LOX4 Lipoxygenase 4, chloroplastic in Arabidopsis thaliana [Q9FNX8]

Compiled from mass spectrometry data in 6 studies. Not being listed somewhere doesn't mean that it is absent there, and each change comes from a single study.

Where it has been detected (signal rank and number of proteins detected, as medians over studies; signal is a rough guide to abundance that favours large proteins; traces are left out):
shoot	#3300 of 5000 (2 studies, 2400 to 4100)
whole plant	#4600 of 7700 (2 studies, 3400 to 5700)

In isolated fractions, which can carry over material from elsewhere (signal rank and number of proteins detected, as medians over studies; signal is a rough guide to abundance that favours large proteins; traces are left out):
shoot, thylakoids	#520 of 2600 (1 study)

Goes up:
12-day-old Arabidopsis thaliana seedlings | snap33-1 mutant vs wild type | 2.8× (n=3)